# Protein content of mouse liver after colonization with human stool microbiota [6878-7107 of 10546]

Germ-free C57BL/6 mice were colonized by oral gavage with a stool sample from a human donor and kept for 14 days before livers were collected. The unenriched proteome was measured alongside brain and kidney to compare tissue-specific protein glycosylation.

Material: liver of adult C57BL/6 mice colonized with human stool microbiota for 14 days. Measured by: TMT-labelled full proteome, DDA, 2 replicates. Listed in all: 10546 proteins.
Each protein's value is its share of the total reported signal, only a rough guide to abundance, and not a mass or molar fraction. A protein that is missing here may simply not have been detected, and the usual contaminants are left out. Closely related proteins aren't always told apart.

rank	gene_name	description	abundance (ppm)
6878	Eed	Polycomb protein EED	5.6
6879	Vsir	V-type immunoglobulin domain-containing suppressor of T-cell activation	5.6
6880	Strip2	Striatin-interacting proteins 2	5.6
6881	Usp35	Ubiquitin-specific peptidase 35	5.6
6882	Bcl6	B-cell lymphoma 6 protein homolog	5.6
6883	Lrrc49	Leucine-rich repeat-containing protein 49	5.6
6884	Med20	Mediator of RNA polymerase II transcription subunit 20	5.6
6885	Mrpl42	Large ribosomal subunit protein mL42	5.6
6886	Nr1d1	Nuclear receptor subfamily 1 group D member 1	5.6
6887	Efnb3	Ephrin-B3	5.6
6888	Lgalsl	Galectin-related protein	5.6
6889	Lrch4	Leucine-rich repeat and calponin homology domain-containing protein 4	5.6
6890	Zfp37	Zinc finger protein 37	5.6
6891	Rgs7bp	Regulator of G-protein signaling 7-binding protein	5.6
6892	Tusc3	Dolichyl-diphosphooligosaccharide--protein glycosyltransferase subunit TUSC3	5.6
6893	S100a4	Protein S100-A4	5.5
6894	Gle1	mRNA export factor GLE1	5.5
6895	Stx2	Syntaxin-2	5.5
6896	Derpc	Decreased expression in renal and prostate cancer protein	5.5
6897	Trappc2l	Trafficking protein particle complex subunit 2-like protein	5.5
6898	Pbx1	Pre-B-cell leukemia transcription factor 1	5.5
6899	Nfkbib	NF-kappa-B inhibitor beta	5.5
6900	Ercc5	DNA excision repair protein ERCC-5	5.5
6901	Smdt1	Essential MCU regulator, mitochondrial	5.5
6902	Cgrrf1	Cell growth regulator with RING finger domain protein 1	5.5
6903	Fuca1	Tissue alpha-L-fucosidase	5.5
6904	Fbxo44	F-box only protein 44	5.5
6905	Nox4	NADPH oxidase 4	5.5
6906	Samd4b	Protein Smaug homolog 2	5.5
6907	Islr2	Immunoglobulin superfamily containing leucine-rich repeat protein 2	5.5
6908	Mcoln1	Mucolipin-1	5.5
6909	Kng2	HMW kininogen-II	5.5
6910	Bnip3l	BCL2/adenovirus E1B 19 kDa protein-interacting protein 3-like	5.5
6911	Prickle1	Prickle-like protein 1	5.5
6912	Itga7	Integrin alpha-7	5.5
6913	Tmem9	Proton-transporting V-type ATPase complex assembly regulator TMEM9	5.5
6914	Gabra2	Gamma-aminobutyric acid receptor subunit alpha-2	5.5
6915	Faim	Fas apoptotic inhibitory molecule 1	5.5
6916	Tnfaip2	Tumor necrosis factor alpha-induced protein 2	5.5
6917	Rbm45	RNA-binding protein 45	5.5
6918	Tbp	TATA-box-binding protein	5.5
6919	Fcer1g	High affinity immunoglobulin epsilon receptor subunit gamma	5.5
6920	Tgs1	Trimethylguanosine synthase	5.5
6921	Rfx5	DNA-binding protein Rfx5	5.5
6922	Ankrd34a	Ankyrin repeat domain 34A	5.5
6923	Tmem176b	Transmembrane protein 176B	5.5
6924	Ddx31	ATP-dependent DNA helicase DDX31	5.5
6925	Ccp110	Centriolar coiled-coil protein of 110 kDa	5.5
6926	Ecel1	Endothelin-converting enzyme-like 1	5.5
6927	Nacad	NAC-alpha domain-containing protein 1	5.5
6928	Fam13a	Protein FAM13A	5.5
6929	Alg14	UDP-N-acetylglucosamine transferase subunit ALG14	5.5
6930	Wdr17	WD repeat domain 17	5.5
6931	Gtpbp8	GTP-binding protein 8	5.5
6932	Rcor1	REST corepressor 1	5.4
6933	Epb41l4b	Band 4.1-like protein 4B	5.4
6934	Csnk1d	Casein kinase I isoform delta	5.4
6935	Smad3	Mothers against decapentaplegic homolog 3	5.4
6936	Tax1bp3	Tax1-binding protein 3	5.4
6937	Q8C5K5	Uncharacterized protein CXorf38 homolog	5.4
6938	Rundc3a	RUN domain-containing protein 3A	5.4
6939	Helz	Probable helicase with zinc finger domain	5.4
6940	Snx33	Sorting nexin-33	5.4
6941	Bspry	B box and SPRY domain-containing protein	5.4
6942	Mob3c	MOB kinase activator 3C	5.4
6943	Hk3	Hexokinase-3	5.4
6944	Adra2b	Alpha-2B adrenergic receptor	5.4
6945	Esam	Endothelial cell-selective adhesion molecule	5.4
6946	Tek	Angiopoietin-1 receptor	5.4
6947	Polr2g	DNA-directed RNA polymerase II subunit RPB7	5.4
6948	Clec2l	C-type lectin domain family 2 member L	5.4
6949	Ap1m2	AP-1 complex subunit mu-2	5.4
6950	Actn3	Alpha-actinin-3	5.4
6951	Ehmt1	Histone-lysine N-methyltransferase EHMT1	5.4
6952	Gpat3	Glycerol-3-phosphate acyltransferase 3	5.4
6953	Gtf2h3	General transcription factor IIH subunit 3	5.4
6954	Rnf141	RING finger protein 141	5.4
6955	Bcl9l	B-cell CLL/lymphoma 9-like protein	5.4
6956	Eaf1	ELL-associated factor 1	5.4
6957	Sumf2	Inactive C-alpha-formylglycine-generating enzyme 2	5.4
6958	Dapk3	Death-associated protein kinase 3	5.4
6959	Abhd17b	Alpha/beta hydrolase domain-containing protein 17B	5.4
6960	Poglut2	Protein O-glucosyltransferase 2	5.4
6961	Commd6	COMM domain-containing protein 6	5.4
6962	Larp6	La-related protein 6	5.4
6963	Kctd12b	Potassium channel tetramerisation domain-containing 12b	5.4
6964	B630019K06Rik	RIKEN cDNA B630019K06 gene	5.4
6965	Lrrc4	Leucine-rich repeat-containing protein 4	5.4
6966	Ntmt1	N-terminal Xaa-Pro-Lys N-methyltransferase 1	5.4
6967	Cerk	Ceramide kinase	5.4
6968	Glipr2	Golgi-associated plant pathogenesis-related protein 1	5.4
6969	Taf1	Transcription initiation factor TFIID subunit 1	5.4
6970	Ssh1	Protein phosphatase Slingshot homolog 1	5.4
6971	Hck	Tyrosine-protein kinase HCK	5.4
6972	Clock	Circadian locomoter output cycles protein kaput	5.3
6973	Slc16a12	Monocarboxylate transporter 12	5.3
6974	Pold2	DNA polymerase delta subunit 2	5.3
6975	Fam20c	Extracellular serine/threonine protein kinase FAM20C	5.3
6976	Impa2	Inositol monophosphatase 2	5.3
6977	Usp38	Ubiquitin carboxyl-terminal hydrolase 38	5.3
6978	Elapor2	Endosome/lysosome-associated apoptosis and autophagy regulator family member 2	5.3
6979	Wdr53	WD repeat-containing protein 53	5.3
6980	Cfap410	Cilia- and flagella-associated protein 410	5.3
6981	Entpd1	Ectonucleoside triphosphate diphosphohydrolase 1	5.3
6982	Tlr3	Toll-like receptor 3	5.3
6983	Lrp4	Low-density lipoprotein receptor-related protein 4	5.3
6984	Thbd	Thrombomodulin	5.3
6985	Dpf2	Zinc finger protein ubi-d4	5.3
6986	Cyth2	Cytohesin-2	5.3
6987	Icmt	Protein-S-isoprenylcysteine O-methyltransferase	5.3
6988	Atg12	Ubiquitin-like protein ATG12	5.3
6989	Lrrc58	Leucine-rich repeat-containing protein 58	5.3
6990	Rpp30	Ribonuclease P protein subunit p30	5.3
6991	Eif2ak3	Eukaryotic translation initiation factor 2-alpha kinase 3	5.3
6992	Ttc5	Tetratricopeptide repeat protein 5	5.3
6993	Vps72	Vacuolar protein sorting-associated protein 72 homolog	5.3
6994	Lyrm2	LYR motif-containing protein 2	5.3
6995	C9orf72	Guanine nucleotide exchange factor C9orf72 homolog	5.3
6996	Fnta	Protein farnesyltransferase/geranylgeranyltransferase type-1 subunit alpha	5.3
6997	Pgpep1	Pyroglutamyl-peptidase 1	5.3
6998	Gm3839	Glyceraldehyde-3-phosphate dehydrogenase	5.3
6999	Doc2a	Double C2-like domain-containing protein alpha	5.3
7000	Frmd4b	FERM domain-containing protein 4B	5.3
7001	Glrx2	Glutaredoxin-2, mitochondrial	5.3
7002	Glb1l2	Beta-galactosidase-1-like protein 2	5.3
7003	Znf24	Zinc finger protein 24	5.3
7004	Atm	Serine-protein kinase ATM	5.3
7005	Ercc1	DNA excision repair protein ERCC-1	5.3
7006	Rbx1	E3 ubiquitin-protein ligase RBX1	5.3
7007	Gfod1	Glucose-fructose oxidoreductase domain-containing protein 1	5.3
7008	Ttc9c	Tetratricopeptide repeat protein 9C	5.3
7009	Sik2	Serine/threonine-protein kinase SIK2	5.3
7010	Bloc1s4	Biogenesis of lysosome-related organelles complex 1 subunit 4	5.3
7011	Tfb2m	Dimethyladenosine transferase 2, mitochondrial	5.3
7012	Nrde2	Nuclear exosome regulator NRDE2	5.3
7013	Tubgcp6	Gamma-tubulin complex component 6	5.3
7014	Rabac1	Prenylated Rab acceptor protein 1	5.2
7015	Adgrg1	Adhesion G-protein coupled receptor G1	5.2
7016	Taf5	Transcription initiation factor TFIID subunit 5	5.2
7017	Map3k10	Mitogen-activated protein kinase kinase kinase 10	5.2
7018	Osbpl10	Oxysterol-binding protein-related protein 10	5.2
7019	Cyb5r4	Cytochrome b5 reductase 4	5.2
7020	Lrrc8b	Volume-regulated anion channel subunit LRRC8B	5.2
7021	Ralyl	RNA-binding Raly-like protein	5.2
7022	Trim24	Transcription intermediary factor 1-alpha	5.2
7023	Nsg1	Neuronal vesicle trafficking-associated protein 1	5.2
7024	Amy1	Alpha-amylase 1	5.2
7025	Cdk2	Cyclin-dependent kinase 2	5.2
7026	Sdhaf4	Succinate dehydrogenase assembly factor 4, mitochondrial	5.2
7027	Ap4m1	AP-4 complex subunit mu-1	5.2
7028	Tbc1d20	TBC1 domain family member 20	5.2
7029	Vhl	von Hippel-Lindau disease tumor suppressor	5.2
7030	Gsdme	Gasdermin-E	5.2
7031	Rac2	Ras-related C3 botulinum toxin substrate 2	5.2
7032	Rgs20	Regulator of G-protein signaling 20	5.2
7033	Gps2	G protein pathway suppressor 2	5.2
7034	Pias4	E3 SUMO-protein ligase PIAS4	5.2
7035	Cyp2j11	Cytochrome P450, family 2, subfamily j, polypeptide 11	5.2
7036	Slc40a1	Ferroportin	5.2
7037	Abcb9	ABC-type oligopeptide transporter ABCB9	5.2
7038	Actr5	Actin-related protein 5	5.2
7039	Igsf9b	Protein turtle homolog B	5.2
7040	Swi5	DNA repair protein SWI5 homolog	5.2
7041	Ube2d3	Ubiquitin-conjugating enzyme E2 D3	5.2
7042	Osbp2	Oxysterol-binding protein 2	5.2
7043	Abi3	ABI gene family member 3	5.2
7044	Slc1a6	Excitatory amino acid transporter 4	5.2
7045	Pnisr	Arginine/serine-rich protein PNISR	5.2
7046	Rel	Proto-oncogene c-Rel	5.2
7047	Actbl2	Beta-actin-like protein 2	5.2
7048	Slc17a5	Sialin	5.2
7049	Kcnj15	ATP-sensitive inward rectifier potassium channel 15	5.2
7050	Cinp	Cyclin-dependent kinase 2-interacting protein	5.2
7051	Mtrf1	Peptide chain release factor 1, mitochondrial	5.2
7052	Ulk2	Serine/threonine-protein kinase ULK2	5.2
7053	Tjap1	Tight junction-associated protein 1	5.2
7054	Ighv1-76	Immunoglobulin heavy variable 1-76	5.2
7055	Ankh	Mineralization regulator ANKH	5.1
7056	Kctd4	BTB/POZ domain-containing protein KCTD4	5.1
7057	Kbtbd7	Kelch repeat and BTB (POZ) domain-containing 7	5.1
7058	Slc6a3	Sodium-dependent dopamine transporter	5.1
7059	Ap5b1	AP-5 complex subunit beta-1	5.1
7060	Slc6a20b	Sodium- and chloride-dependent transporter XTRP3B	5.1
7061	Arel1	Apoptosis-resistant E3 ubiquitin protein ligase 1	5.1
7062	Birc2	Baculoviral IAP repeat-containing protein 2	5.1
7063	Bcl11b	B-cell lymphoma/leukemia 11B	5.1
7064	Fem1b	Protein fem-1 homolog B	5.1
7065	Rasa4	Ras GTPase-activating protein 4	5.1
7066	Pycr1	Pyrroline-5-carboxylate reductase 1, mitochondrial	5.1
7067	Hccs	Holocytochrome c-type synthase	5.1
7068	Gca	Grancalcin	5.1
7069	Edil3	EGF-like repeat and discoidin I-like domain-containing protein 3	5.1
7070	Slitrk5	SLIT and NTRK-like protein 5	5.1
7071	Znf219	Zinc finger protein 219	5.1
7072	Paxx	Protein PAXX	5.1
7073	Npr3	Atrial natriuretic peptide receptor 3	5.1
7074	Ext2	Exostosin-2	5.1
7075	Stx6	Syntaxin-6	5.1
7076	Cep250	Centrosome-associated protein CEP250	5.1
7077	Emcn	Endomucin	5.1
7078	Dnajb9	DnaJ homolog subfamily B member 9	5.1
7079	Nr1h4	Bile acid receptor	5.1
7080	Spag1	Sperm-associated antigen 1	5.1
7081	Khnyn	Protein KHNYN	5.1
7082	Nsd1	Histone-lysine N-methyltransferase, H3 lysine-36 specific	5.1
7083	Ppp4c	Serine/threonine-protein phosphatase 4 catalytic subunit	5.1
7084	Get4	Golgi to ER traffic protein 4 homolog	5.1
7085	Map3k15	Mitogen-activated protein kinase kinase kinase 15	5.1
7086	Rsbn1	Lysine-specific demethylase 9	5.1
7087	Fmc1	Protein FMC1 homolog	5.1
7088	Ppcdc	Phosphopantothenoylcysteine decarboxylase	5.1
7089	Srd5a3	Polyprenal reductase	5.1
7090	Vav1	Proto-oncogene vav	5.1
7091	Zmym3	Zinc finger MYM-type protein 3	5.1
7092	Alg10b	Dol-P-Glc:Glc(2)Man(9)GlcNAc(2)-PP-Dol alpha-1,2-glucosyltransferase	5.1
7093	Slco3a1	Solute carrier organic anion transporter family member 3A1	5.1
7094	Grn	Progranulin	5.1
7095	Ctnna3	Catenin alpha-3	5.1
7096	Adat1	tRNA-specific adenosine deaminase 1	5.1
7097	Nudt18	8-oxo-dGDP phosphatase NUDT18	5.1
7098	Trmt61a	tRNA (adenine(58)-N(1))-methyltransferase catalytic subunit TRMT61A	5.1
7099	Spata2l	Spermatogenesis-associated protein 2-like protein	5.1
7100	Nfyc	Nuclear transcription factor Y subunit gamma	5
7101	Aspn	Asporin	5
7102	Gprasp1	G-protein coupled receptor-associated sorting protein 1	5
7103	Smyd3	Histone-lysine N-methyltransferase SMYD3	5
7104	Lrrc20	Leucine-rich repeat-containing protein 20	5
7105	Med14	Mediator of RNA polymerase II transcription subunit 14	5
7106	Selenom	Selenoprotein M	5
7107	Mtmr4	Phosphatidylinositol-3,5-bisphosphate 3-phosphatase MTMR4	5